# Candida albicans HEM1, 5-aminolevulinate synthase, mitochondrial

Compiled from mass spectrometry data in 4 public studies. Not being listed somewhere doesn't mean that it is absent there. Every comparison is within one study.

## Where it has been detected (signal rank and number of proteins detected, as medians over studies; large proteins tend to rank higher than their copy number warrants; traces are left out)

- cultured cells; no. 1400 of 3600 (3 studies, 900 to 1600)
- bone marrow-derived macrophages (Mus musculus with Candida albicans); no. 3300 of 9300 (1 study)

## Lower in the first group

- Candida albicans SC5314 cells; Lee medium vs YNB minimal medium: 2.9× (n=4)